# CAD8C – Probable cinnamyl alcohol dehydrogenase 8C in Oryza sativa

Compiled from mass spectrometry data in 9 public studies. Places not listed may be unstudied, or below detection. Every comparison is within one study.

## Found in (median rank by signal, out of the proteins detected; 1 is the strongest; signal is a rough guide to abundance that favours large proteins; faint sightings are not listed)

leaf (Oryza sativa with Magnaporthe oryzae) | rank 53 of 2300 (1 study)
seedling | rank 360 of 4200 (1 study)
leaf | rank 440 of 2900 (7 studies, 96 to 1000)
shoot | rank 620 of 4300 (1 study)
shoot (Oryza sativa with Rhizoctonia solani) | rank 650 of 4300 (1 study)
leaf (Oryza sativa with Schizotetranychus oryzae) | rank 280 of 510 (1 study)

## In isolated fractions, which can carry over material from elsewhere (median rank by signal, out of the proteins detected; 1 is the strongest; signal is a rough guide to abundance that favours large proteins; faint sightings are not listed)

shoot, extracellular vesicles | rank 640 of 3900 (1 study)
shoot, extracellular vesicles (Oryza sativa with Rhizoctonia solani) | rank 770 of 3300 (1 study)

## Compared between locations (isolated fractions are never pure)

Oryza sativa | seed vs leaf | 12-fold lower (n=3)